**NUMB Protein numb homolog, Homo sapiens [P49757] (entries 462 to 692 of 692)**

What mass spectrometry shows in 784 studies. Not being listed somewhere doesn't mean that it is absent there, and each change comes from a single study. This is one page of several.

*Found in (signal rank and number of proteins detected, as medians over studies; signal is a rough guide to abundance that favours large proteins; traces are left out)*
- cultured breast cell line: no. 4000 of 6900 (1 study)
- medulloblastoma tumor: no. 4300 of 8300 (1 study)
- OVSAHO cells: no. 3400 of 5000 (1 study)
- germinal vesicle oocytes: no. 3700 of 6000 (1 study)
- tonsil: no. 3400 of 5000 (1 study)
- HEL92.1.7 cells: no. 3700 of 5800 (1 study)
- UT-7 cells: no. 3700 of 5900 (1 study)
- MM.1S cells: no. 4100 of 7100 (2 studies, 2800 to 5300)
- colon cancer cells: no. 3800 of 6100 (1 study)
- TEX cells: no. 4000 of 6800 (1 study)
- MelJuSo cells: no. 4000 of 6700 (1 study)
- SCaBER cells: no. 3600 of 5400 (1 study)
- retinal pigment epithelium: no. 4100 of 7100 (1 study)
- JJN-3 cells: no. 4500 of 8400 (1 study)
- anterior lens capsule: no. 3600 of 5500 (1 study)
- pelvis bone marrow: no. 3600 of 5500 (1 study)
- Ewing sarcoma xenograft tumors (Homo sapiens with Mus musculus): no. 3700 of 5600 (1 study)
- OCI-Ly1 cells: no. 4400 of 7900 (1 study)
- Flp-In T-REx 293 cells: no. 4500 of 8300 (1 study)
- WM239A cells: no. 4200 of 7200 (1 study)
- astrocytes (Homo sapiens with Human immunodeficiency virus 1 with Severe acute respiratory syndrome coronavirus 2): no. 3700 of 5600 (1 study)
- HMy2.C1R cells: no. 4400 of 7700 (1 study)
- TIG-3 cells: no. 4100 of 6700 (1 study)
- COR-L24 cells: no. 4600 of 8500 (1 study)
- medulloblastoma: no. 4400 of 7700 (2 studies, 4200 to 4600)
- OVCAR-8 cells: no. 4000 of 6300 (2 studies, 3800 to 4200)
- K029A cells: no. 4000 of 6300 (1 study)
- mammary xenograft tumor (Homo sapiens with Mus musculus): no. 4600 of 8300 (1 study)
- DKFZ-BT66 cells: no. 3900 of 5700 (1 study)
- iPSC-derived neural cells: no. 4700 of 8300 (1 study)
- SKM-1 cells: no. 4000 of 6000 (1 study)
- pelvis: no. 3800 of 5400 (1 study)
- PLB-985 cells: no. 4000 of 5900 (1 study)
- RCC4 cells: no. 4100 of 6300 (1 study)
- left ventricle: no. 4200 of 6700 (2 studies, 3700 to 4800)
- OV231 cells: no. 4400 of 7200 (1 study)
- VCaP cells: no. 4400 of 7100 (1 study)
- Mast97 cells: no. 4900 of 8700 (1 study)
- MAST109 cells: no. 4900 of 8700 (1 study)
- prostate cancer organoids: no. 4500 of 7100 (1 study)
- glioma stem cells: no. 4900 of 8500 (2 studies, 4800 to 5000)
- iPSC-derived cardiac cells: no. 4400 of 6800 (1 study)
- KCNR cells: no. 5000 of 8700 (1 study)
- T-ALL cells: no. 4700 of 7500 (1 study)
- D283 Med cells: no. 5400 of 9600 (1 study)
- iPSC-derived neuronal cells: no. 4900 of 7600 (1 study)
- SEM cells: no. 5600 of 8100 (1 study)

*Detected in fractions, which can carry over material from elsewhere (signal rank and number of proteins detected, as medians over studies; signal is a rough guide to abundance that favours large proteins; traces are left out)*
- A549 cells, early endosomes (Homo sapiens with Influenza A virus): no. 630 of 7400 (1 study)
- ARPE-19 cells, early endosomes: no. 500 of 2600 (1 study)
- engineered vascular tissue, ECM-enriched extract (guanidine): no. 960 of 7800 (1 study)
- IMR-90 cells, insoluble fraction: no. 1000 of 7300 (1 study)
- HEK293T cells, extracellular vesicles: no. 890 of 4200 (1 study)
- engineered vascular tissue, soluble extract: no. 1300 of 8100 (1 study)
- A549 cells, late endosomes (Homo sapiens with Influenza A virus): no. 1300 of 7200 (1 study)
- pancreatic cancer cell lines, cell surface: no. 910 of 3600 (1 study)
- LAPC-4 cells, extracellular vesicles: no. 1200 of 5600 (1 study)
- fibroblasts, organelles (Homo sapiens with Murine respirovirus): no. 1400 of 6700 (1 study)
- fibroblasts, organelles: no. 1500 of 6700 (1 study)
- MDA-MB-231 cells, membranes: no. 1300 of 4300 (1 study)
- glioblastoma cells, mitochondria-associated membranes: no. 2000 of 7500 (1 study)

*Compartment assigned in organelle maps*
- plasma membrane: MRC-5 cells, HFFF2 cells, fibroblasts, HEK293 cells, SGBS preadipocytes, iNeurons
- cytoplasm (UniProt gives cell membrane and endosome membrane): MRC-5 cells, fibroblasts

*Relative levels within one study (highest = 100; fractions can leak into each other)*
- hCMEC/D3 cells plasma membrane 100, hCMEC/D3 cells crude membranes 63, HBMEC/ciB cells plasma membrane 48, HBMEC/ciB cells crude membranes 37
- OCI-AML2 cells 100, OCI-AML3 cells 98, SD-1 cells 92, KG-1a cells 91, down to HL-60 cells 14
- RPMI-7951 cells 100, SK-MEL-1 cells 55, A375 cells 47, G-361 cells 42, down to SK-MEL-3 cells 36
- CCRF-SB cells 100, HPB-ALL cells 96, BE-13 cells 85, PF-382 cells 83, down to COG-LL-355h cells 29
- KYSE-270 cells 100, SU.86.86 cells 96, TT cells 79, COR-L24 cells 38
- SK-N-AS cells 100, CAL-33 cells 73, HEK293T cells 66, Jurkat cells 38
- U2OS cells 100, RPE1 cells 79, HEK293T cells 61, HCT116 cells 49
- SNU-387 cells 100, PH5CH hepatocytes 73, SNU-182 cells 68, HLE cells 58, down to HuH-6 cells 35
- A431 cells 100, NCI-H2030 cells 44, NCI-H1975 cells 43, BLM cells 39, down to Jurkat cells 12
- Panc 10.05 cells 100, AsPC-1 cells 74, MIA PaCa-2 cells 62, HPAC cells 54, down to SW1990 cells 32
- SNU-387 cells 100, PH5CH-LTm cells 93, PH5CM-LTb1 cells 85, PH5CH cells 74, down to Huh-6 cells 36
- SK-OV-3 cells 100, JHOC-5 cells 68, NIH:OVCAR-3 cells 53, ES-2 cells 49, down to OVSAHO cells 29
- fractions of HEK293T cells: REEP5-positive ER membrane vesicles 100, microsomes 94, whole 57

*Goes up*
- term vs second trimester gestation — extracellular vesicles isolated from human amniotic fluid — 3.1× (n=6)
- 24 h after induction vs uninduced, both DMSO vehicle — chromatin fraction of human BLaER1 cells — 3.2× (n=3)
- FBL knockdown vs scrambled control, 48 h — cultured human cells — 1.4× (n=3)
- FBL knockdown vs scrambled control, 96 h — cultured human cells — 1.5× (n=3)
- 14 days of differentiation (PBS) vs undifferentiated — human neural stem cells differentiated in culture for 14 days vs human neural stem cells in culture — quantified only in PBS (n=3)
- TSPAN2 overexpression vs CD63 overexpression — extracellular vesicles from human HEK-293T cells — 1.8× (n=3)
- TSPAN3 overexpression vs CD63 overexpression — extracellular vesicles from human HEK-293T cells — 1.5× (n=3)
- Inflachromene (5 days) vs untreated — proliferative early-passage human IMR90 lung fibroblasts — 1.5× (n=3)
- day 4 of differentiation vs day 0 iPSCs — human Ff-I01 iPSCs differentiated into hepatocyte-like cells in 2D culture — 1.6× (n=2)
- day 7 of differentiation vs day 0 iPSCs — human Ff-I01 iPSCs differentiated into hepatocyte-like cells in 2D culture — 1.4× (n=3)
- day 9 of differentiation vs day 0 iPSCs — human Ff-I01 iPSCs differentiated into hepatocyte-like cells in 2D culture — 1.5× (n=3)
- day 11 of differentiation vs day 0 iPSCs — human Ff-I01 iPSCs differentiated into hepatocyte-like cells in 2D culture — 1.4× (n=3); this study has 3 more such comparisons
- basal-out suspension culture vs Matrigel culture, both in differentiation medium for 6 days — human jejunal enteroids derived from adult stem cells — 2.7× (n=4)
- apical-out suspension culture vs Matrigel culture, both in differentiation medium for 6 days — human jejunal enteroids derived from adult stem cells — 2× (n=4)
- palbociclib (7 days) vs DMSO, in serum-containing medium — human MDA-MB-231 breast cancer cells — 1.5× (n=2)
- M1 polarization (LPS + IFN-gamma) vs M2 polarization (IL-4 + IL-13) — in vitro polarized macrophages derived from blood monocytes of healthy donors — 1.8× (n=3)
- CAF-induced MDSC vs immature dendritic cells — monocyte-derived myeloid cells from healthy human blood donors — 4.1× (n=3)
- signet ring carcinoma cells vs non-cancerous epithelial cells — laser-microdissected cells from formalin-fixed prostate tissue of a patient with signet ring cell carcinoma — 2× (n=3)
- palbociclib alone (enlarged) vs palbociclib plus Torin1 for 6 days — human RPE1 cells arrested in G1 with palbociclib — 1.4× (n=3)
- periprosthetic joint infection vs non-infectious arthroplasty failure — sonicate fluid from arthroplasty components removed at revision surgery from people — 2.3× (n=24)
- PMA (24 h) vs untreated, in CAPN2 knockout cells — human CAPN2-knockout THP-1 cells — 3.7× (n=4)
- PMA-differentiated M0 macrophages vs undifferentiated THP-1 monocytes — PMA-differentiated human THP-1 macrophages vs human THP-1 cells — 1.6× (n=3)
- prostratin vs untreated — human U1 promonocytic cells latently infected with HIV-1 — 1.6× (n=3)
- reconditioning with whole blood vs decellularized — tissue-engineered human veins — 1.4× (n=15)
- aging vs control — human WI-38 fibroblast cells — 1.4×

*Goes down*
- 22Rv1 prostate cancer cells vs benign RWPE-1 cells, both in MEM — human 22Rv1 prostate cancer cells vs human RWPE-1 benign prostate epithelial cells — 1.7× (n=3)
- HIV-1 and SARS-CoV-2 co-infection vs mock — primary human brain astrocytes cultured from healthy cortical tissue — 1.4× (n=3)
- EBV infection (2 days) vs uninfected — primary B cells isolated from human peripheral blood and cultured — 1.4× (n=3)
- EBV infection (4 days) vs uninfected — primary B cells isolated from human peripheral blood and cultured — 1.4× (n=3)
- EBV infection (7 days) vs uninfected — primary B cells isolated from human peripheral blood and cultured — 1.3× (n=3)
- adipogenic differentiation (14 days) vs undifferentiated — human bone marrow-derived mesenchymal stromal cells expanded in culture — 1.9× (n=5)
- development group (neonates and infants) vs children and adults — brain microvessels isolated from post-mortem human cortex — 2.3× (n=10)
- day 25 vs day 0 of differentiation — human cerebral organoids derived from stem cells — 1.8× (n=4)
- day 43 vs day 0 of differentiation — human cerebral organoids derived from stem cells — 1.6× (n=4)
- day 70 vs day 0 of differentiation — human cerebral organoids derived from stem cells — 1.5× (n=4)
- day 120 vs day 0 of differentiation — human cerebral organoids derived from stem cells — 1.5× (n=4)
- cortical organoids (IDMA medium) vs undifferentiated iPSCs — 10-week cortical organoids differentiated from human induced pluripotent stem cells vs human induced pluripotent stem cells (UCLiOO017-A-1 line) — 3.4× (n=3)
- cortical organoids (BrainPhys medium) vs undifferentiated iPSCs — 10-week cortical organoids differentiated from human induced pluripotent stem cells vs human induced pluripotent stem cells (UCLiOO017-A-1 line) — 1.9× (n=3)
- Plasmax vs EMEM culture medium — human CRL-1620 brain cancer cells — quantified only in EMEM (n=3)
- conversion into adipocyte-like cells vs non-converted fibroblasts — normal human dermal fibroblasts cultured in vitro — 4.7× (n=6)
- high-irradiance red light vs dark control — human HaCaT keratinocytes — quantified only in control (n=4)
- ATP5MG-tFT expression vs no fusion protein — human HEK293 Flp-In T-REx cells — quantified only in no fusion (n=4)
- day 1 vs day 0 of neuronal differentiation — H9 human embryonic stem cells differentiating into induced neurons by NGN2 induction — 1.5× (n=2)
- day 2 vs day 0 of neuronal differentiation — H9 human embryonic stem cells differentiating into induced neurons by NGN2 induction — 1.4× (n=2)
- day 4 vs day 0 of neuronal differentiation — H9 human embryonic stem cells differentiating into induced neurons by NGN2 induction — 1.7× (n=2)
- day 6 vs day 0 of neuronal differentiation — H9 human embryonic stem cells differentiating into induced neurons by NGN2 induction — 1.9× (n=2); this study has 3 more such comparisons
- day 7 of neuronal induction vs undifferentiated iPSCs — human iPSC-derived cells carrying doxycycline-inducible NGN2, cultured feeder-free — 1.7× (n=3)
- day 14 of neuronal induction vs undifferentiated iPSCs — human iPSC-derived cells carrying doxycycline-inducible NGN2, cultured feeder-free — 1.7× (n=3)
- day 3 of neuronal differentiation vs undifferentiated iPSCs — human KOLF2.1J iPSCs differentiated into neurons in culture — 2.7× (n=5)
- day 7 of neuronal differentiation vs undifferentiated iPSCs — human KOLF2.1J iPSCs differentiated into neurons in culture — 1.9× (n=5)
- day 10 of neuronal differentiation vs undifferentiated iPSCs — human KOLF2.1J iPSCs differentiated into neurons in culture — 2.1× (n=5)
- day 14 of neuronal differentiation vs undifferentiated iPSCs — human KOLF2.1J iPSCs differentiated into neurons in culture — 2.3× (n=5); this study has 2 more such comparisons
- ATP6V1E1 knockdown vs non-targeting control — lysosomes isolated by Lyso-IP from human K562 CRISPRi cells (total lysosomal extract) — 1.3× (n=3)
- differentiation day 3 (72 h) vs proliferating myoblasts (day -1) — immortalized human KM155C25 skeletal muscle satellite cells — 1.5× (n=3)
- differentiation day 4 (96 h) vs proliferating myoblasts (day -1) — immortalized human KM155C25 skeletal muscle satellite cells — 1.6× (n=3)
- lung tumor vs normal tumor-adjacent tissue — lung tissue of non-small cell lung cancer patients — 1.6× (n=25)
- STARD7 shRNA knockdown vs control shRNA — human MCF7 breast cancer cells — 1.9× (n=3)
- IGF1 supplementation vs none, day 8 of differentiation — primary human myotubes differentiated in culture from skeletal muscle myoblasts in serum-free medium — 1.6× (n=4)
- IGF1 supplementation vs none, day 10 of differentiation — primary human myotubes differentiated in culture from skeletal muscle myoblasts in serum-free medium — 1.5× (n=4)
- differentiated vs undifferentiated, wild type — human SH-SY5Y neuroblastoma cells — 1.5× (n=3)
- chronic vs acute stimulation at day 6 — in vitro stimulated primary human T cells — 2.6× (n=3)
- H2O2 (20 min) vs untreated — chromatin fraction of human U2OS cells — 1.6× (n=4)
- H2O2 (60 min) vs untreated — chromatin fraction of human U2OS cells — 1.5× (n=4)
- etoposide-resistant WERI-ETOR vs parental WERI-RB1 — human WERI-RB1 retinoblastoma cells — 2.1× (n=5)

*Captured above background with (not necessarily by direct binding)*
- mycBirA*-Rab11a vs mycBirA* alone — streptavidin pull-downs from human A2780 ovarian cancer cells expressing mycBirA* — quantified only in Rab11a (n=4)
- mycBirA*-Rab25 vs mycBirA* alone — streptavidin pull-downs from human A2780 ovarian cancer cells expressing mycBirA* — quantified only in Rab25 (n=4)
- HA-SARS-CoV ORF3a pull-down vs control pull-down — anti-HA pull-downs from human A549 cells expressing HA-tagged viral proteins — 5.1× (n=4)
- HA-SARS-CoV ORF9b pull-down vs control pull-down — anti-HA pull-downs from human A549 cells expressing HA-tagged viral proteins — 11× (n=4)
- HA-SARS-CoV NSP6 pull-down vs control pull-down — anti-HA pull-downs from human A549 cells expressing HA-tagged viral proteins — quantified only in SARS NSP6 (n=4)
- wild-type KRAS PhastID pull-down vs no-bait control — PhastID proximity-labeling streptavidin pull-downs from human A549 cells — 19× (n=3)
- KRAS G12C PhastID pull-down vs no-bait control — PhastID proximity-labeling streptavidin pull-downs from human A549 cells — 28× (n=3)
- KRAS G12D PhastID pull-down vs no-bait control — PhastID proximity-labeling streptavidin pull-downs from human A549 cells — 17× (n=3)
- KRAS G12V PhastID pull-down vs no-bait control — PhastID proximity-labeling streptavidin pull-downs from human A549 cells — 3× (n=3)
- CD9-TurboID vs cytosolic TurboID, 30 min biotin — streptavidin pull-downs of biotinylated proteins from CD9-knockout human A549 lung epithelial cells — 2.9× (n=3)
- CD9-TurboID vs cytosolic TurboID, 60 min biotin — streptavidin pull-downs of biotinylated proteins from CD9-knockout human A549 lung epithelial cells — 4.9× (n=3)
- CD9-TurboID vs cytosolic TurboID, 240 min biotin — streptavidin pull-downs of biotinylated proteins from CD9-knockout human A549 lung epithelial cells — 10× (n=3)
- biotin labeling vs no biotin, both after bafilomycin A1 pretreatment — streptavidin pull-downs from human cells expressing miniTurbo-OPTN-GFP — 6.7× (n=4)
- APEX2-ILK induced vs not induced — streptavidin pull-downs of BN2-labeled proteins from human cells with doxycycline-inducible APEX2-ILK — 2.3× (n=3)
- AXL-BirA* with doxycycline and biotin vs biotin only — NeutrAvidin pull-downs from human H1299 cells carrying doxycycline-inducible AXL-BirA*-FLAG — quantified only in AXL BioID (n=3)
- AXL-BirA* with doxycycline and biotin vs doxycycline only — NeutrAvidin pull-downs from human H1299 cells carrying doxycycline-inducible AXL-BirA*-FLAG — quantified only in AXL BioID (n=3)
- Kir2.1 wild-type BioID vs transmembrane control BioID — BirA*-FLAG bait BioID streptavidin pull-downs from human Flp-In T-REx 293 cells — 5.9× (n=3)
- Kir2.1 Δ314-315 mutant BioID vs transmembrane control BioID — BirA*-FLAG bait BioID streptavidin pull-downs from human Flp-In T-REx 293 cells — 5.8× (n=3)
- EPHB6-BirA*-FLAG pull-down vs YFP-BirA*-FLAG control — streptavidin pull-downs from human Flp-In T-REx HEK293 cells expressing BirA* fusion proteins, treated with tetracycline and biotin — 35× (n=3)
- LYN-miniTurbo pull-down vs GFP-miniTurbo, both DMSO — streptavidin pull-downs of miniTurbo proximity labelling in human Flp-In T-REx 293 cells — 6.8× (n=3)
- HDAC1-BirA* pull-down vs BirA*-NLS — streptavidin pull-downs from human HEK293T cells transiently expressing BirA* fusion proteins — 3× (n=3)
- NUDT5-3xFlag pull-down vs untagged control pull-down — anti-FLAG pull-downs from human HEK293T cells — 2.3× (n=3, technical repeats)
- NUDT5 Y74F-3xFlag pull-down vs untagged control pull-down — anti-FLAG pull-downs from human HEK293T cells — 2.1× (n=3, technical repeats)
- EPHA2-BirA*-FLAG BioID vs YFP-BirA*-FLAG control — streptavidin pull-downs from human HEK293 T-REx cells expressing BirA*-FLAG fusions, induced with tetracycline and treated with biotin — 23× (n=3)
- BirA-alpha-catenin pull-down vs BirA empty vector — streptavidin pull-downs from human HLF hepatocellular carcinoma cells expressing doxycycline-induced BirA-tagged proteins — 6.7× (n=3)
- anti-AAK1 IP from wild-type vs AAK1 knockout cells — anti-AAK1 immunoprecipitates from human hTERT RPE1 cells — 5.6× (n=4)
- CCDC88A-ALK pull-down vs empty vector pull-down — affinity purifications from immortalized normal human astrocytes — 2.5× (n=3)
- PPP1CB-ALK pull-down vs empty vector pull-down — affinity purifications from immortalized normal human astrocytes — 3.6× (n=3)
- anti-G9a pull-down vs control IgG pull-down — immunoprecipitates from human induced pluripotent stem cells — quantified only in G9a IP (n=3, technical repeats)
- Kv1.3-TurboID fusion pull-down vs non-TurboID control pull-down — streptavidin pull-downs of biotinylated proteins from human Jurkat T cells — quantified only in Kv1.3-TurboID (n=3)
- UltraID-MALT1 wild type vs UltraID-P2A-MALT1 control — streptavidin pull-downs of biotin-labelled proteins from MALT1-knockout Jurkat cells reconstituted with UltraID constructs — quantified only in UltraID-MALT1 wt (n=3)
- BirA*-KRasG12V pull-down vs BirA* alone, cells on plastic dishes — streptavidin pull-downs from a human pancreatic cell line (KP4, Suit-2 or h6c7) expressing BirA* constructs — 53× (n=3)
- Flag-VHL pull-down vs control pull-down — anti-FLAG pull-downs from human RCC4 cells — quantified only in Flag-VHL (n=3)

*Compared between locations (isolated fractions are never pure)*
- late vs early endosomes, infected without amphotericin B — Homo sapiens A549 cells — 1.8× lower (n=3)
- primary adipocytes vs stromal vascular fraction — Homo sapiens — 1.9× lower (n=7)
- fibroblasts vs iPSCs — Homo sapiens — 1.4× higher (n=3)
- HBMEC/ciB vs hCMEC/D3 plasma membrane — Homo sapiens plasma membrane — 2.1× lower (n=3)
- plasma membrane vs crude membrane in hCMEC/D3 cells — Homo sapiens hCMEC/D3 cells — 1.5× higher (n=3)
- nuclear fraction vs cytoplasmic fraction — Homo sapiens HEK293F cells — 2.5× higher (n=4)
- microsomes vs cell lysate — human HEK293T cells expressing cleavable epitope-tagged REEP5 — 1.6× higher (n=3)
- HepG2 cells vs PH5CH hepatocytes — Homo sapiens — 1.7× lower (n=3)
- HUVECs vs iPSCs — Homo sapiens — 2.1× higher (n=3)
- PC3 vs 22RV1 cells, both vehicle controls in full medium — Homo sapiens — 3× higher (n=2)
- RKO cells vs iPSCs — Homo sapiens — 1.5× lower (n=3)
- extracellular vesicles vs whole cell lysate — Homo sapiens trophectoderm stem cells — 4.2× higher (n=6)

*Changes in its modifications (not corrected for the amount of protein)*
- K63 acetylation (P49757): HDAC3 knockout with catalytically inactive HDAC3 vs wild type — human HAP1 cells — 1.5× higher (n=3)
- S194 phosphorylation (P49757): Salmonella infection (30 min) vs uninfected — human HCT116 cells — 1.6× higher (n=3)
- S194 phosphorylation (P49757): calcium ionophore-derived EVs (30 min) vs PBS — human HMEC-1 microvascular endothelial cells — 2.1× lower (n=3)
- S240 phosphorylation (P49757): 10% serum (10 min) vs untreated — human HepG2 cells — 76× lower (n=4)
- S241 phosphorylation (P49757): 10% serum (10 min) vs untreated — human BT-474 cells — 1100× higher (n=4)
- S241 phosphorylation (P49757): 10% serum (10 min) vs untreated — human cardiac myocytes (HCM) in culture — 330× higher (n=4)
- S241 phosphorylation (P49757): 10% serum (10 min) vs untreated — human DLD-1 cells — 56× higher (n=4)
- S241 phosphorylation (P49757): 10% serum (10 min) vs untreated — human HaCaT cells — 52× higher (n=4)
- S241 phosphorylation (P49757): SCF (8 min) vs untreated — human skin-derived mast cells cultured from skin — 4.3× higher (n=3)
- S241 phosphorylation (P49757): SCF (30 min) vs untreated — human skin-derived mast cells cultured from skin — 5.5× higher (n=3)
- S241 phosphorylation (P49757): SCF (8 min) vs untreated — human skin-derived mast cells cultured from foreskin tissue — 4.3× higher (n=3)
- S241 phosphorylation (P49757): SCF (30 min) vs untreated — human skin-derived mast cells cultured from foreskin tissue — 5.5× higher (n=3)
- S284 phosphorylation (P49757): 30 min anti-IgM stimulation vs unstimulated, both with DMSO solvent — human BL-2 Burkitt lymphoma cells — 3× higher (n=2)
- S361 phosphorylation (P49757): 10% serum (10 min) vs untreated — human BT-474 cells — 2.5× higher (n=4)
- S361 phosphorylation (P49757): 10% serum (10 min) vs untreated — human cardiac myocytes (HCM) in culture — 2× higher (n=4)
- S361 phosphorylation (P49757): 10% serum (10 min) vs untreated — human DLD-1 cells — 2.7× higher (n=4)
- S361 phosphorylation (P49757): 10% serum (10 min) vs untreated — human HaCaT cells — 3× higher (n=4)
- S361 phosphorylation (P49757): 10% serum (10 min) vs untreated — human HepG2 cells — 2× higher (n=4)
- S361 phosphorylation (P49757): 10% serum (10 min) vs untreated — human ML-1 cells — 1.8× higher (n=4)
- S361 phosphorylation (P49757): ETC-159 (56 h) vs vehicle — orthotopic xenograft tumours of human HPAF-II pancreatic cancer cells in NSG mice — 1.6× higher (n=5)
- S425 phosphorylation (P49757): 10% serum (10 min) vs untreated — human cardiac myocytes (HCM) in culture — 3.1× lower (n=4)
- S438 phosphorylation (P49757): CRP-XL (10 µg/ml, 5 min) vs resting — washed blood platelets from healthy adult volunteers — 1.5× higher (n=5)
- S438 phosphorylation (P49757): 10% serum (10 min) vs untreated — human DLD-1 cells — 1.5× higher (n=4)
- S438 phosphorylation (P49757): MRTX1257 (24 h) vs DMSO — human NCI-H358 lung cancer cells — 1.3× lower (n=4)
- S438 phosphorylation (P49757): 10% serum (10 min) vs untreated — human HaCaT cells — 2.4× higher (n=4)
- S438 phosphorylation (P49757): USP7 inhibitor (2 h) vs untreated — human retinal pigment epithelial cells — 1.4× lower (n=3)
- S438 phosphorylation (P49757): USP7 inhibitor (4 h) vs untreated — human retinal pigment epithelial cells — 1.5× lower (n=2)
- S438 phosphorylation (P49757): 2 µM rosiglitazone vs solvent control — differentiated human SGBS adipocytes at day 12 — 3.4× lower (n=4)
- S438 phosphorylation (P49757): 4 days vs 0 min of differentiation — human pluripotent stem cells differentiating into cerebral organoids — 1.9× lower (n=4)
- S438 phosphorylation (P49757): 8 days vs 0 min of differentiation — human pluripotent stem cells differentiating into cerebral organoids — 1.4× lower (n=4)
- S438 phosphorylation (P49757): LB-100 (4 µM, 12 h) vs untreated — human SW-480 colorectal adenocarcinoma cells — 3.3× higher (n=4)
- S634 phosphorylation (P49757): hypoxia and glucose deprivation vs normoxia and glucose-replete — human 5637 bladder cancer cells — 2.3× higher (n=3)
- S634 phosphorylation (P49757): 30 min anti-IgM stimulation vs unstimulated, both with DMSO solvent — human BL-2 Burkitt lymphoma cells — 1.4× higher (n=2)
- S634 phosphorylation (P49757): CRP-XL (10 µg/ml, 5 min) vs resting — washed blood platelets from healthy adult volunteers — 1.3× lower (n=5)
- S634 phosphorylation (P49757): 10% serum (10 min) vs untreated — human BT-474 cells — 2× higher (n=4)
- S634 phosphorylation (P49757): MRTX1257 (72 h) vs DMSO — human NCI-H358 lung cancer cells — 1.3× higher (n=4)
- S634 phosphorylation (P49757): Salmonella infection (30 min) vs uninfected — human HCT116 cells — 1.5× higher (n=3)
- S634 phosphorylation (P49757): PPP1R9B knockout vs parental cells — human MDA-MB-231 breast cancer cells — 10× higher (n=3)
- S634 phosphorylation (P49757): MRTX1257 (24 h) vs DMSO — human MIA PaCa-2 pancreatic cancer cells — 1.4× higher (n=4)
- S634 phosphorylation (P49757): USP7 inhibitor (2 h) vs untreated — human retinal pigment epithelial cells — 1.5× higher (n=3)
- S634 phosphorylation (P49757): USP7 inhibitor (4 h) vs untreated — human retinal pigment epithelial cells — 1.7× higher (n=2)
- S634 phosphorylation (P49757): hypoxia and glucose deprivation vs normoxia and glucose-replete — human T24 bladder cancer cells — 2.4× higher (n=3)
- T436 phosphorylation (P49757): 10% serum (10 min) vs untreated — human cardiac myocytes (HCM) in culture — 11× lower (n=4)
- T436 phosphorylation (P49757): USP7 inhibitor (2 h) vs untreated — human retinal pigment epithelial cells — 1.3× lower (n=3)
- T436 phosphorylation (P49757): USP7 inhibitor (4 h) vs untreated — human retinal pigment epithelial cells — 1.5× lower (n=2)
- T436 phosphorylation (P49757): DYRK1B-SFB overexpression (doxycycline, 36 h) vs DYRK1B control line — human RPE1 epithelial cells — 1.4× higher (n=2)
- T436 phosphorylation (P49757): 2 µM rosiglitazone vs solvent control — differentiated human SGBS adipocytes at day 12 — quantified only in solvent (n=4)